== Escherichia coli fusA Elongation factor G [P0A6M8] ==

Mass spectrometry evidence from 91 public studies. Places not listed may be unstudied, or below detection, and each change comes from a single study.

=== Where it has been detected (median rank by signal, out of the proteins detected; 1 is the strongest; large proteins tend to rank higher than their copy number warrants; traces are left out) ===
  cultured cells (Escherichia coli with Escherichia virus T7): no. 5 of 2700 (1 study)
  cultured cells (Escherichia coli with Piromyces finnis): no. 9 of 1600 (1 study)
  cultured cells: no. 12 of 1600 (72 studies, middle half 6 to 26)
  adhered cells: no. 10 of 1000 (1 study)
  cultured cells (Escherichia coli with Eggerthella lenta): no. 15 of 1300 (1 study)
  bdelloplasts (Escherichia coli with Bdellovibrio bacteriovorus): no. 15 of 670 (1 study)
  cultured cells (Escherichia coli with Escherichia phage hildybeyeler): no. 56 of 2400 (1 study)
  biofilm: no. 60 of 2100 (2 studies, 11 to 110)
  SNU-C5 cells (Homo sapiens with Escherichia coli): no. 1100 of 9100 (1 study)

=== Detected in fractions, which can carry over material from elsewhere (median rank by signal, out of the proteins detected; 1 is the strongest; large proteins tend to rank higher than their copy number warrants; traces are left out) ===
  cultured cells, OOPS interphase: no. 5 of 1100 (1 study)
  culture medium (Escherichia phage lambda with Escherichia coli): no. 6 of 1500 (1 study)
  cultured cells, 20S particles: no. 10 of 1100 (1 study)
  cultured cells, cell surface: no. 8 of 700 (1 study)
  cultured cells, Tris-soluble fraction: no. 9 of 830 (1 study)
  cultured cells, inclusion bodies: no. 22 of 1100 (1 study)
  cultured cells, soluble fraction: no. 30 of 2100 (1 study)
  colony biofilm, outer membrane and extracellular matrix: no. 21 of 610 (1 study)
  cultured cells, membrane vesicles, gradient fraction 8: no. 39 of 2000 (1 study)
  cultured cells, 30S ribosomal particles: no. 30 of 1000 (1 study)
  cultured cells, insoluble fraction: no. 40 of 1500 (4 studies, 16 to 120)
  cultured cells, membrane vesicles: no. 44 of 1500 (1 study)
  cultured cells, membrane vesicles, gradient fraction 7: no. 51 of 2000 (1 study)
  cultured cells, membrane vesicles, gradient fraction 11: no. 57 of 1900 (1 study)
  cultured cells, membrane vesicles, gradient fraction 10: no. 50 of 1100 (1 study)
  cultured cells, membrane vesicles, gradient fraction 6: no. 81 of 2000 (1 study)
  cultured cells, 40S particles: no. 60 of 1000 (1 study)
  cultured cells, 50S ribosomal particles: no. 61 of 860 (1 study)
  cultured cells, ribosomes: no. 58 of 660 (1 study)
  cultured cells, extracellular vesicles: no. 78 of 750 (1 study)
  cultured cells, membrane vesicles, gradient fraction 5: no. 130 of 2000 (1 study)
  cultured cells, membrane vesicles, gradient fraction 4: no. 150 of 2000 (1 study)
  cultured cells, membrane vesicles, gradient fraction 3: no. 140 of 1600 (1 study)
  cultured cells, protein aggregates: no. 180 of 2400 (1 study)
  cultured cells, soluble high molecular weight fraction: no. 170 of 1800 (1 study)
  cultured cells, membranes: no. 180 of 1600 (2 studies, 78 to 270)
  cultured cells, Tris/Triton X-100-soluble fraction: no. 190 of 820 (1 study)

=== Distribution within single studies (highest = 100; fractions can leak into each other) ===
  fractions of cultured cells: membrane vesicles, gradient fraction 8 100, membrane vesicles 94, membrane vesicles, gradient fraction 7 86, membrane vesicles, gradient fraction 10 79, down to membrane vesicles, gradient fraction 3 54
  fractions of cultured cells: Tris-soluble fraction 100, Tris/Triton X-100-soluble fraction 17, Tris/SDS-soluble fraction 6

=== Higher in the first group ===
  editing-deficient IleRS vs wild-type IleRS, both with clpB deletion and norvaline added — Escherichia coli K-12 cells — 1.6-fold (n=4)
  tusA deletion vs wild type — Escherichia coli BW25113 cells grown anaerobically in LB with nitrate — 1.6-fold (n=3)
  mnmA deletion vs wild type — Escherichia coli BW25113 cells grown anaerobically in LB with nitrate — 1.7-fold (n=3)
  corramycin (0.125x MIC) vs DMSO — Escherichia coli ATCC 25922 cells grown in LB to early stationary phase — 1.5-fold (n=4)
  EPEC-0 infection (2 h) vs uninfected — human SNU-C5 colorectal cancer cells — 11-fold (n=2)
  EPEC-1 infection (2 h) vs uninfected — human SNU-C5 colorectal cancer cells — 55-fold (n=2)
  EPEC-2 infection (2 h) vs uninfected — human SNU-C5 colorectal cancer cells — 45-fold (n=2)
  EPEC-1 TirAA infection (2 h) vs uninfected — human SNU-C5 colorectal cancer cells — 68-fold (n=2)

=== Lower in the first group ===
  early stationary phase vs exponential phase — Escherichia coli K-12 DH5α cells grown in M9LB medium — 1.5-fold (n=3)
  early stationary phase vs exponential phase — OOPS interphase (protein-RNA adducts) from UV-cross-linked Escherichia coli K-12 DH5α cells grown in M9LB medium — 1.5-fold (n=3)
  sdsR deletion vs wild type — Escherichia coli K-12 MG1655 cells grown in Gutnick minimal medium and nitrogen-starved for 24 h — 1.3-fold (n=3)
  evolved clones after 18 rounds of adaptive evolution vs starting unevolved strain — engineered fermentation-deficient Escherichia coli CM15 strain expressing the rBOX fatty-alcohol pathway, grown on glucose in M9 medium — 1.6-fold (n=3)

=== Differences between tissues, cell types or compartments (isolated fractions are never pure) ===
  Tris/Triton X-100-soluble fraction vs Tris-soluble fraction — Escherichia coli K-12 MG1655 cells grown in LB to early stationary phase — 3.8-fold lower (n=3)
  Tris/SDS-soluble fraction vs Tris-soluble fraction — Escherichia coli K-12 MG1655 cells grown in LB to early stationary phase — 17-fold lower (n=3)